# ZNF506 (Zinc finger protein 506), Homo sapiens [Q5JVG8]

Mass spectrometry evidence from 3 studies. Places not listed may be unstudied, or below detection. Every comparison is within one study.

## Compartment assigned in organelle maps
- nucleus — NCI-H1568 cells, NCI-H1975 cells, NCI-H2009 cells

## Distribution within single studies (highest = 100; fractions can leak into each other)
- Kasumi-10 cells 100, COG-LL-394h cells 92, MOLT-13 cells 90, MOLT-14 cells 86, down to Jurkat cells 18

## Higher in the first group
- human SEM B-cell acute lymphoblastic leukemia cells carrying an auxin-inducible degron on CTCF | CTCF degradation by IAA (48 h) vs untreated | 1.7-fold (n=3)